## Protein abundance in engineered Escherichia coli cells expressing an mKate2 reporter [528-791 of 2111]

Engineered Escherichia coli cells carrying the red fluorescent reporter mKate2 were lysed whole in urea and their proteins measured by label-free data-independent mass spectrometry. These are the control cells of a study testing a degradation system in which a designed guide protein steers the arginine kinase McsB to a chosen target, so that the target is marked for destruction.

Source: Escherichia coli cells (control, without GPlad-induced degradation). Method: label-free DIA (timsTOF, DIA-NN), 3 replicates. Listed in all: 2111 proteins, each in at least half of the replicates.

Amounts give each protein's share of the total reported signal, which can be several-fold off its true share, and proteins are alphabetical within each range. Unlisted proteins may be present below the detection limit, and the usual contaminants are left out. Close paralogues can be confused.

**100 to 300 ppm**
{"gene": "ACN81_26145", "accession": "A0A093E7F4", "protein": "tRNA/rRNA methyltransferase"}
{"gene": "acs", "accession": "J7QYR5", "protein": "Acetyl-coenzyme A synthetase"}
{"gene": "allR", "accession": "A0A1M0PEL4", "protein": "HTH-type transcriptional repressor AllR"}
{"gene": "apbC", "accession": "E2QNY1", "protein": "Iron-sulfur cluster carrier protein"}
{"gene": "argE", "accession": "J7QYA6", "protein": "Acetylornithine deacetylase"}
{"gene": "aroA", "accession": "C3TGC7", "protein": "3-phosphoshikimate 1-carboxyvinyltransferase"}
{"gene": "aroG", "accession": "C3TIE2", "protein": "Phospho-2-dehydro-3-deoxyheptonate aldolase"}
{"gene": "atpC", "accession": "C3SLB2", "protein": "ATP synthase epsilon chain"}
{"gene": "atpH", "accession": "C3SL92", "protein": "ATP synthase subunit delta"}
{"gene": "avtA", "accession": "C3SN02", "protein": "Class I and II aminotransferase"}
{"gene": "bamB", "accession": "J7QGB6", "protein": "Outer membrane protein assembly factor BamB"}
{"gene": "betB", "accession": "A0A0H0HID3", "protein": "Betaine aldehyde dehydrogenase"}
{"gene": "BK292_01075", "accession": "A0A0C2DAD3", "protein": "Aminotransferase"}
{"gene": "BK292_02085", "accession": "A0A1M0VKR1", "protein": "Bifunctional glucose-1-phosphatase/inositol phosphatase"}
{"gene": "BK292_08170", "accession": "A0A1M1DX16", "protein": "Dipeptidyl carboxypeptidase II"}
{"gene": "BK292_10920", "accession": "A0A1M0VLF9", "protein": "Uncharacterized protein"}
{"gene": "BK292_12920", "accession": "A0A1M0VIL1", "protein": "Riboflavin biosynthesis protein"}
{"gene": "BK292_13835", "accession": "A0A093EDP9", "protein": "D,D-heptose 1,7-bisphosphate phosphatase"}
{"gene": "BK292_16105", "accession": "A0A0C2EAN6", "protein": "Bifunctional aspartokinase/homoserine dehydrogenase"}
{"gene": "BK292_21605", "accession": "A0A1M0EQN3", "protein": "Molybdenum-dependent transcriptional regulator"}
{"gene": "BK292_24535", "accession": "A0A0B1KYY0", "protein": "Insulinase family protein"}
{"gene": "BK292_26755", "accession": "A0A1M0QFK5", "protein": "Malate synthase"}
{"gene": "btuE", "accession": "J7R532", "protein": "Thioredoxin/glutathione peroxidase BtuE"}
{"gene": "cdd", "accession": "W8T7M4", "protein": "Cytidine deaminase"}
{"gene": "chrR", "accession": "A0A060", "protein": "Chromate reductase"}
{"gene": "cpoB", "accession": "J7QD43", "protein": "Cell division coordinator CpoB"}
{"gene": "creA", "accession": "C3SDZ7", "protein": "Protein CreA"}
{"gene": "cyaY", "accession": "C3SKF0", "protein": "Iron-sulfur cluster assembly protein CyaY"}
{"gene": "cysI", "accession": "C3SXE2", "protein": "Sulfite reductase"}
{"gene": "cysP", "accession": "C3T0Y7", "protein": "Sulfate ABC transporter substrate-binding protein"}
{"gene": "cysQ", "accession": "A0A1M0Q4S2", "protein": "3'(2'),5'-bisphosphate nucleotidase CysQ"}
{"gene": "dadX", "accession": "J7QQ54", "protein": "Alanine racemase"}
{"gene": "dcuA", "accession": "C3SGH2", "protein": "C4-dicarboxylate transporter"}
{"gene": "degQ", "accession": "C3SRW2", "protein": "peptidase Do"}
{"gene": "djlA", "accession": "C3TR37", "protein": "Co-chaperone protein DjlA"}
{"gene": "dmlA", "accession": "C3T6L2", "protein": "D-malate dehydrogenase (decarboxylating)"}
{"gene": "dnaA", "accession": "A0A0J3V940", "protein": "Chromosomal replication initiator protein DnaA"}
{"gene": "dnaB", "accession": "E2QJ79", "protein": "Replicative DNA helicase"}
{"gene": "dusA", "accession": "A0A094WEA1", "protein": "tRNA-dihydrouridine(20/20a) synthase"}
{"gene": "elbB", "accession": "A0A066QBZ4", "protein": "Glyoxalase"}
{"gene": "emrA", "accession": "A0A0J3YR36", "protein": "Multidrug efflux MFS transporter periplasmic adaptor subunit EmrA"}
{"gene": "entB", "accession": "D3K2Z8", "protein": "isochorismatase"}
{"gene": "entC", "accession": "J7QN59", "protein": "isochorismate synthase"}
{"gene": "era", "accession": "A0A0J3VSN4", "protein": "GTPase Era"}
{"gene": "erpA", "accession": "C3TPT7", "protein": "Iron-sulfur cluster insertion protein ErpA"}
{"gene": "fabH", "accession": "A0A1M0VRV2", "protein": "Beta-ketoacyl-[acyl-carrier-protein] synthase III"}
{"gene": "fabR", "accession": "A0A094WHT8", "protein": "HTH-type transcriptional repressor FabR"}
{"gene": "fadR", "accession": "C3TD62", "protein": "Fatty acid metabolism regulator protein"}
{"gene": "fepA", "accession": "A0A093G1H6", "protein": "Ferrienterobactin receptor"}
{"gene": "fkpB", "accession": "C3TRF7", "protein": "Peptidyl-prolyl cis-trans isomerase"}
{"gene": "folC", "accession": "J7QFZ2", "protein": "Dihydrofolate synthase/folylpolyglutamate synthase"}
{"gene": "folE", "accession": "C3T3Y7", "protein": "GTP cyclohydrolase 1"}
{"gene": "folP", "accession": "Q547K0", "protein": "Dihydropteroate synthase"}
{"gene": "frdB", "accession": "C3SGB2", "protein": "Succinate dehydrogenase iron-sulfur subunit"}
{"gene": "ftnA", "accession": "C3T582", "protein": "Ferritin"}
{"gene": "ftsA", "accession": "C3TQK7", "protein": "Cell division protein FtsA"}
{"gene": "fur", "accession": "C3TJ07", "protein": "Ferric uptake regulation protein"}
{"gene": "galE", "accession": "J7QD49", "protein": "UDP-glucose 4-epimerase"}
{"gene": "galF", "accession": "A9C4E3", "protein": "UTP--glucose-1-phosphate uridylyltransferase"}
{"gene": "galM", "accession": "J7Q6L6", "protein": "Aldose 1-epimerase"}
{"gene": "gcp", "accession": "C3SU02", "protein": "tRNA N6-adenosine threonylcarbamoyltransferase"}
{"gene": "gdhA", "accession": "A0A037Y7V4", "protein": "Glutamate dehydrogenase"}
{"gene": "gidB", "accession": "C3SL67", "protein": "Ribosomal RNA small subunit methyltransferase G"}
{"gene": "glpA", "accession": "C3T2W7", "protein": "Glycerol-3-phosphate dehydrogenase"}
{"gene": "glpR_3", "accession": "Q7UCQ7", "protein": "DNA-binding transcriptional regulator YciT"}
{"gene": "gltX", "accession": "J7Q8Q8", "protein": "Glutamate--tRNA ligase"}
{"gene": "gpmB", "accession": "C3SE07", "protein": "Probable phosphoglycerate mutase GpmB"}
{"gene": "grxC", "accession": "C3SMN2", "protein": "Glutaredoxin"}
{"gene": "grxD", "accession": "C3T8I7", "protein": "Glutaredoxin"}
{"gene": "gshA", "accession": "A0A1L4NBY3", "protein": "Glutamate--cysteine ligase"}
{"gene": "gsk", "accession": "C3TL87", "protein": "Guanosine-inosine kinase"}
{"gene": "gstA", "accession": "A0A093EEQ9", "protein": "Glutathione S-transferase"}
{"gene": "gstB", "accession": "W8SQ29", "protein": "Glutathione S-transferase"}
{"gene": "guaC", "accession": "E2QF31", "protein": "GMP reductase"}
{"gene": "hemN", "accession": "W8TBN8", "protein": "Coproporphyrinogen-III oxidase"}
{"gene": "hemY", "accession": "C3SKH2", "protein": "Beta-barrel assembly-enhancing protease"}
{"gene": "hflX", "accession": "C3SG37", "protein": "GTPase HflX"}
{"gene": "hisB", "accession": "E2QNP7", "protein": "Histidine biosynthesis bifunctional protein HisB"}
{"gene": "hisC", "accession": "A0A1L4LPZ6", "protein": "Histidinol-phosphate aminotransferase"}
{"gene": "hisD", "accession": "A0A1L4LQ79", "protein": "Histidinol dehydrogenase"}
{"gene": "hisI", "accession": "A0A1L4LQ59", "protein": "Histidine biosynthesis bifunctional protein HisIE"}
{"gene": "hmpA", "accession": "J7R400", "protein": "Flavohemoprotein"}
{"gene": "hrpA", "accession": "A0A0H0GJ65", "protein": "ATP-dependent RNA helicase HrpA"}
{"gene": "hslJ", "accession": "E2QLV9", "protein": "Heat shock protein HslJ"}
{"gene": "ispF", "accession": "C3SXI2", "protein": "2-C-methyl-D-erythritol 2,4-cyclodiphosphate synthase"}
{"gene": "kbp", "accession": "C3SYE7", "protein": "LysM domain/BON superfamily protein"}
{"gene": "kdsD", "accession": "C3SSA7", "protein": "Arabinose 5-phosphate isomerase"}
{"gene": "lamB", "accession": "A0A1M1W670", "protein": "Maltoporin"}
{"gene": "lepB", "accession": "C3SZ57", "protein": "Signal peptidase I"}
{"gene": "ligA", "accession": "J7R3L4", "protein": "DNA ligase"}
{"gene": "lldR", "accession": "A0A093EEQ1", "protein": "Dual role activator/repressor for lldPRD operon"}
{"gene": "loiP", "accession": "A0A0A8KKA4", "protein": "Metalloprotease"}
{"gene": "lpoA", "accession": "A0A1M0VL53", "protein": "Penicillin-binding protein activator LpoA"}
{"gene": "lptB", "accession": "C3SS87", "protein": "Lipopolysaccharide export system ATP-binding protein LptB"}
{"gene": "ltaE", "accession": "J7Q6Q9", "protein": "Threonine aldolase"}
{"gene": "menA", "accession": "J7QY69", "protein": "1,4-dihydroxy-2-naphthoate octaprenyltransferase"}
{"gene": "mfd", "accession": "A0A066QF44", "protein": "Transcription-repair-coupling factor"}
{"gene": "mlaB", "accession": "W8T4U6", "protein": "Anti-sigma factor antagonist"}
{"gene": "mlaF", "accession": "C3SSB7", "protein": "ABC transporter ATP-binding protein"}
{"gene": "mnmE", "accession": "A0A0C2EFW6", "protein": "tRNA modification GTPase MnmE"}
{"gene": "moaE", "accession": "C3THZ2", "protein": "Molybdopterin synthase catalytic subunit"}
{"gene": "mog", "accession": "C3TRM7", "protein": "Molybdenum cofactor biosynthesis protein MogA"}
{"gene": "mppA_1", "accession": "A0A037YD26", "protein": "Murein tripeptide (L-ala-gamma-D-glutamyl-meso-DAP) transporter subunit"}
{"gene": "mscS", "accession": "C3SVH2", "protein": "Small-conductance mechanosensitive channel"}
{"gene": "mtlA", "accession": "A0A0C2EFH5", "protein": "PTS system mannitol-specific EIICBA component"}
{"gene": "mtnN", "accession": "C3TPS2", "protein": "5'-methylthioadenosine/S-adenosylhomocysteine nucleosidase"}
{"gene": "murC", "accession": "A0A093EAY2", "protein": "UDP-N-acetylmuramate--L-alanine ligase"}
{"gene": "murE", "accession": "A0A086U294", "protein": "UDP-N-acetylmuramoyl-L-alanyl-D-glutamate--2,6-diaminopimelate ligase"}
{"gene": "murG", "accession": "C3TQM7", "protein": "UDP-N-acetylglucosamine--N-acetylmuramyl-(pentapeptide) pyrophosphoryl-undecaprenol N-acetylglucosamine transferase"}
{"gene": "murI", "accession": "A0A066PY73", "protein": "Glutamate racemase"}
{"gene": "mutM", "accession": "A0A037YIS5", "protein": "Formamidopyrimidine-DNA glycosylase"}
{"gene": "mutS", "accession": "C3SXK7", "protein": "DNA mismatch repair protein MutS"}
{"gene": "nagC", "accession": "C3TJ37", "protein": "Transcriptional regulator"}
{"gene": "nanA", "accession": "C3SS02", "protein": "N-acetylneuraminate lyase"}
{"gene": "nanR", "accession": "C3SRZ7", "protein": "HTH-type transcriptional repressor NanR"}
{"gene": "narL", "accession": "C3TCU2", "protein": "DNA-binding response regulator"}
{"gene": "narZ", "accession": "A0A0F3WQK3", "protein": "nitrate reductase (quinone)"}
{"gene": "nhaB", "accession": "C3TD68", "protein": "Na(+)/H(+) antiporter NhaB"}
{"gene": "nth", "accession": "C3T8T7", "protein": "Endonuclease III"}
{"gene": "nudE", "accession": "J7QI36", "protein": "ADP compounds hydrolase"}
{"gene": "obgE", "accession": "J7Q9X8", "protein": "GTPase Obg"}
{"gene": "oppD", "accession": "J7R0B1", "protein": "ABC transporter ATP-binding protein"}
{"gene": "orn", "accession": "E2QK99", "protein": "Oligoribonuclease"}
{"gene": "oxyR", "accession": "C3SIJ2", "protein": "Hydrogen peroxide-inducible genes activator"}
{"gene": "parE", "accession": "J7Q9Q7", "protein": "DNA topoisomerase 4 subunit B"}
{"gene": "pat", "accession": "J7QUE0", "protein": "Protein acetyltransferase"}
{"gene": "pcm", "accession": "C3SXJ7", "protein": "Protein-L-isoaspartate O-methyltransferase"}
{"gene": "pdxJ", "accession": "C3SZ77", "protein": "Pyridoxine 5'-phosphate synthase"}
{"gene": "pepP", "accession": "A0A1M0PWQ7", "protein": "Xaa-Pro aminopeptidase"}
{"gene": "pflA", "accession": "A0A1M0PCG4", "protein": "Pyruvate formate-lyase-activating enzyme"}
{"gene": "pitA", "accession": "C3SNZ7", "protein": "Phosphate transporter"}
{"gene": "plsB", "accession": "A0A2T3T8A3", "protein": "Glycerol-3-phosphate acyltransferase"}
{"gene": "pncA", "accession": "A0A066RG77", "protein": "nicotinamidase"}
{"gene": "pntA", "accession": "A0A024L2F0", "protein": "NAD(P) transhydrogenase subunit alpha"}
{"gene": "pntB", "accession": "C3T992", "protein": "NAD(P) transhydrogenase subunit beta"}
{"gene": "polA", "accession": "J7QIY9", "protein": "DNA polymerase I"}
{"gene": "ppiC", "accession": "C3SKT7", "protein": "Peptidyl-prolyl cis-trans isomerase C"}
{"gene": "pqiB", "accession": "W8SPP6", "protein": "Intermembrane transport protein PqiB"}
{"gene": "prfA", "accession": "A0A1M0X9Y9", "protein": "Peptide chain release factor 1"}
{"gene": "proA", "accession": "A0A0C2KKP1", "protein": "Gamma-glutamyl phosphate reductase"}
{"gene": "proC", "accession": "J7R165", "protein": "Pyrroline-5-carboxylate reductase"}
{"gene": "pstB", "accession": "B7TYI3", "protein": "ATP-binding component of high-affinity phosphate-specific ABC transport system"}
{"gene": "ptsH", "accession": "C3T132", "protein": "Phosphocarrier protein HPr"}
{"gene": "purH", "accession": "J7QYF8", "protein": "Bifunctional purine biosynthesis protein PurH"}
{"gene": "purR", "accession": "C3T8G7", "protein": "HTH-type transcriptional repressor PurR"}
{"gene": "putP", "accession": "J7QPL1", "protein": "Sodium/proline symporter"}
{"gene": "pyrD", "accession": "A0A1M0RY00", "protein": "Dihydroorotate dehydrogenase (quinone)"}
{"gene": "pyrH", "accession": "C3TPM2", "protein": "Uridylate kinase"}
{"gene": "queD", "accession": "W8SUY7", "protein": "6-carboxy-5,6,7,8-tetrahydropterin synthase"}
{"gene": "queF", "accession": "A0A0D0NCZ7", "protein": "NADPH-dependent 7-cyano-7-deazaguanine reductase"}
{"gene": "raiA", "accession": "C3SYU7", "protein": "Putative yhbH sigma 54 modulator"}
{"gene": "recA", "accession": "C3SY12", "protein": "Protein RecA"}
{"gene": "relA", "accession": "Q0P6M0", "protein": "GTP pyrophosphokinase"}
{"gene": "rfbA", "accession": "J7QAP8", "protein": "Glucose-1-phosphate thymidylyltransferase"}
{"gene": "rhlE", "accession": "A0A066RCC1", "protein": "ATP-dependent RNA helicase RhlE"}
{"gene": "ribD", "accession": "J7QXW1", "protein": "Riboflavin biosynthesis protein RibD"}
{"gene": "ribE", "accession": "C3T8E7", "protein": "Riboflavin synthase"}
{"gene": "rlmF", "accession": "E2QIH4", "protein": "Ribosomal RNA large subunit methyltransferase F"}
{"gene": "rlmG", "accession": "A0A061KTQ0", "protein": "Ribosomal RNA large subunit methyltransferase G"}
{"gene": "rlmM", "accession": "C3SWT7", "protein": "Ribosomal RNA large subunit methyltransferase M"}
{"gene": "rlpA", "accession": "A0A0C2EJ12", "protein": "Endolytic peptidoglycan transglycosylase RlpA"}
{"gene": "rluF", "accession": "C3SHW7", "protein": "Pseudouridine synthase"}
{"gene": "rng", "accession": "C3SRQ7", "protein": "Ribonuclease G"}
{"gene": "rplK", "accession": "C3SIC7", "protein": "Large ribosomal subunit protein uL11"}
{"gene": "rseA", "accession": "E2QQ32", "protein": "Anti-sigma-E factor RseA"}
{"gene": "rsmC", "accession": "A0A085P6Q2", "protein": "Ribosomal RNA small subunit methyltransferase C"}
{"gene": "rsmH", "accession": "C3TQR8", "protein": "Ribosomal RNA small subunit methyltransferase H"}
{"gene": "rsmI", "accession": "A0A066Q8N3", "protein": "Ribosomal RNA small subunit methyltransferase I"}
{"gene": "rsxC", "accession": "A0A1M0VA28", "protein": "Ion-translocating oxidoreductase complex subunit C"}
{"gene": "sdhC", "accession": "W8SQI0", "protein": "Succinate dehydrogenase cytochrome b556 subunit"}
{"gene": "secE", "accession": "C3SID7", "protein": "Protein translocase subunit SecE"}
{"gene": "slyA", "accession": "W8TEC6", "protein": "Transcriptional regulator SlyA"}
{"gene": "solA", "accession": "A0A1M0VKK6", "protein": "N-methyl-L-tryptophan oxidase"}
{"gene": "speA", "accession": "C3SVB2", "protein": "Biosynthetic arginine decarboxylase"}
{"gene": "speG", "accession": "C3T9H2", "protein": "Spermidine N(1)-acetyltransferase"}
{"gene": "spoT", "accession": "C3SM83", "protein": "guanosine-3',5'-bis(diphosphate) 3'-diphosphatase"}
{"gene": "stpA", "accession": "C3SYC7", "protein": "DNA-binding protein"}
{"gene": "tal", "accession": "C3T0J7", "protein": "Transaldolase"}
{"gene": "tas", "accession": "C3SWG2", "protein": "Aldo/keto reductase"}
{"gene": "tcyJ", "accession": "E2QNB6", "protein": "Cystine ABC transporter substrate-binding protein"}
{"gene": "tdk", "accession": "A0A1M1DRG8", "protein": "Thymidine kinase"}
{"gene": "thrA", "accession": "C3TRR2", "protein": "Bifunctional aspartokinase/homoserine dehydrogenase"}
{"gene": "thyA_1", "accession": "C3SWJ8", "protein": "Thymidylate synthase"}
{"gene": "tpiA", "accession": "C3SJ37", "protein": "Triosephosphate isomerase"}
{"gene": "traN", "accession": "A0A0K2B7D4", "protein": "TraN"}
{"gene": "trmJ", "accession": "E2QPZ8", "protein": "tRNA (cytidine/uridine-2'-O-)-methyltransferase TrmJ"}
{"gene": "trpR", "accession": "C3SE17", "protein": "Trp operon repressor"}
{"gene": "truD", "accession": "A0A085P0P6", "protein": "tRNA pseudouridine synthase D"}
{"gene": "trxA", "accession": "A0A166ZJH8", "protein": "Thioredoxin"}
{"gene": "tyrR", "accession": "J7R0I5", "protein": "HTH-type transcriptional regulatory protein TyrR"}
{"gene": "ubiG", "accession": "A0A0C2G3G8", "protein": "Ubiquinone biosynthesis O-methyltransferase"}
{"gene": "uspA1", "accession": "C3SNY7", "protein": "Universal stress protein"}
{"gene": "uvrA", "accession": "J7QB19", "protein": "UvrABC system protein A"}
{"gene": "uxaC", "accession": "J7R990", "protein": "Uronate isomerase"}
{"gene": "xthA", "accession": "J7QRV0", "protein": "Exodeoxyribonuclease III"}
{"gene": "yaaA", "accession": "C3TRP2", "protein": "UPF0246 protein YaaA"}
{"gene": "yaiL", "accession": "A0A037YI19", "protein": "DUF2058 domain-containing protein"}
{"gene": "yajD", "accession": "C3TM67", "protein": "Putative HNH nuclease YajD"}
{"gene": "ybeL", "accession": "C3TJE7", "protein": "Alpha helical protein"}
{"gene": "ybjP", "accession": "A0A0C2E953", "protein": "Lipoprotein"}
{"gene": "ybjS", "accession": "W8T0V7", "protein": "NAD(P)-dependent oxidoreductase"}
{"gene": "ycdX", "accession": "C3TES2", "protein": "Probable phosphatase YcdX"}
{"gene": "yceI", "accession": "C3TEG2", "protein": "Protein YceI"}
{"gene": "ycfP", "accession": "W8SRG0", "protein": "UPF0227 protein YcfP"}
{"gene": "ycgM", "accession": "Q2LD67", "protein": "Hydrolase"}
{"gene": "ychF", "accession": "A0A1M0PQA4", "protein": "Ribosome-binding ATPase YchF"}
{"gene": "yciN", "accession": "C3TC67", "protein": "Protein"}
{"gene": "ydjA", "accession": "C3T722", "protein": "Putative NAD(P)H nitroreductase"}
{"gene": "yeaK", "accession": "E2QMZ4", "protein": "Mischarged aminoacyl-tRNA deacylase"}
{"gene": "yeeZ", "accession": "J7QSM6", "protein": "NAD(P)-dependent oxidoreductase"}
{"gene": "yggX", "accession": "C3SUZ2", "protein": "Probable Fe(2+)-trafficking protein"}
{"gene": "ygiC", "accession": "C3SUA2", "protein": "Acid--amine ligase YgiC"}
{"gene": "yhdE", "accession": "J7Q9Z5", "protein": "dTTP/UTP pyrophosphatase"}
{"gene": "yhdH", "accession": "C3SRM7", "protein": "Acryloyl-CoA reductase"}
{"gene": "yheS", "accession": "C3SQM3", "protein": "ABC transporter ATP-binding protein"}
{"gene": "yibL", "accession": "C3SMS2", "protein": "DUF2810 domain-containing protein"}
{"gene": "yjbJ", "accession": "C3SHK2", "protein": "UPF0337 protein YjbJ"}
{"gene": "yqgE", "accession": "E2QDT7", "protein": "UPF0301 protein YqgE"}
{"gene": "yqjH", "accession": "C3STX8", "protein": "FMN reductase"}
{"gene": "yrdA", "accession": "E2QFD6", "protein": "Carnitine operon protein CaiE"}
{"gene": "yvcK", "accession": "J7QNM7", "protein": "Putative gluconeogenesis factor"}
{"gene": "zapD", "accession": "J7QWY2", "protein": "Cell division protein ZapD"}
{"gene": "zipA", "accession": "A0A0C2EEP4", "protein": "Cell division protein ZipA"}

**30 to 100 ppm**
{"gene_name": "argT", "accession": "J7QFY9", "protein": "Amino acid ABC transporter substrate-binding protein"}
{"gene_name": "BK292_09185", "accession": "A0A0C2B7C5", "protein": "Transketolase"}
{"gene_name": "BK292_13705", "accession": "A0A1M0Q391", "protein": "Zinc metalloprotease"}
{"gene_name": "carA", "accession": "C3TRD7", "protein": "Carbamoyl phosphate synthase small chain"}
{"gene_name": "cynR", "accession": "A0A1M0E7T7", "protein": "Transcriptional regulator CynR"}
{"gene_name": "dapE", "accession": "A0A0D7HAH2", "protein": "Succinyl-diaminopimelate desuccinylase"}
{"gene_name": "deoA", "accession": "J7QBJ9", "protein": "Thymidine phosphorylase"}
{"gene_name": "elaA", "accession": "J7R6M4", "protein": "Acetyltransferase"}
{"gene_name": "engB", "accession": "E2QI52", "protein": "Probable GTP-binding protein EngB"}
{"gene_name": "epd", "accession": "C3SVF7", "protein": "D-erythrose-4-phosphate dehydrogenase"}
{"gene_name": "gabT", "accession": "A0A0F3WK36", "protein": "4-aminobutyrate aminotransferase"}
{"gene_name": "hdhA", "accession": "E2QMI2", "protein": "7-alpha-hydroxysteroid dehydrogenase"}
{"gene_name": "htrB", "accession": "Q0P6M8", "protein": "Lipid A biosynthesis lauroyltransferase"}
{"gene_name": "ilvE", "accession": "C3SKV7", "protein": "Branched-chain-amino-acid aminotransferase"}
{"gene_name": "ispH", "accession": "C3TRF2", "protein": "4-hydroxy-3-methylbut-2-enyl diphosphate reductase"}
{"gene_name": "lacZ", "accession": "A0A1M0SIU9", "protein": "Beta-galactosidase"}
{"gene_name": "lolB", "accession": "C3TD02", "protein": "Outer-membrane lipoprotein LolB"}
{"gene_name": "moeA", "accession": "A0A152Z3W9", "protein": "Molybdopterin molybdenumtransferase"}
{"gene_name": "mukF", "accession": "J7QPA7", "protein": "Chromosome partition protein MukF"}
{"gene_name": "nadR", "accession": "A0A024L890", "protein": "Transcriptional regulator"}
{"gene_name": "narH", "accession": "J7QQW7", "protein": "Nitrate reductase"}
{"gene_name": "nemA", "accession": "W8SYN4", "protein": "Alkene reductase"}
{"gene_name": "pgl", "accession": "A0A3K0W5T9", "protein": "6-phosphogluconolactonase"}
{"gene_name": "pncB", "accession": "J7R2W9", "protein": "Nicotinate phosphoribosyltransferase"}
{"gene_name": "ppnN", "accession": "C3SWZ2", "protein": "AMP nucleosidase"}
{"gene_name": "pyrC", "accession": "A0A024L4X4", "protein": "Dihydroorotase"}
{"gene_name": "queE", "accession": "C3SX77", "protein": "7-carboxy-7-deazaguanine synthase"}
{"gene_name": "ratA", "accession": "A0A0D7GYW0", "protein": "Type II toxin-antitoxin system toxin RatA"}
{"gene_name": "rluD", "accession": "A0A0J3VS04", "protein": "Pseudouridine synthase"}
{"gene_name": "robA", "accession": "C3SE02", "protein": "MDR efflux pump AcrAB transcriptional activator RobA"}
{"gene_name": "rpoN", "accession": "A0A0F3T3F6", "protein": "RNA polymerase sigma-54 factor"}
{"gene_name": "serB", "accession": "C3SE42", "protein": "Phosphoserine phosphatase"}
{"gene_name": "sppA", "accession": "A0A0H0E307", "protein": "Signal peptide peptidase SppA"}
{"gene_name": "tesB", "accession": "C3TLK7", "protein": "Acyl-CoA thioesterase"}
{"gene_name": "tsaC", "accession": "E2QFD9", "protein": "Threonylcarbamoyl-AMP synthase"}
{"gene_name": "ubiF", "accession": "A0A066RHP5", "protein": "2-octaprenyl-3-methyl-6-methoxy-1,4-benzoquinol hydroxylase"}
{"gene_name": "ucpA", "accession": "W8TYZ8", "protein": "Furfural resistance protein"}
{"gene_name": "ybcJ", "accession": "E2QHB9", "protein": "RNA-binding protein"}
{"gene_name": "ybdG", "accession": "E2QHD7", "protein": "Mechanosensitive channel protein"}
{"gene_name": "ybhG", "accession": "W8T117", "protein": "UPF0194 membrane protein YbhG"}
{"gene_name": "ydcL", "accession": "C3TAU7", "protein": "DUF3313 domain-containing protein"}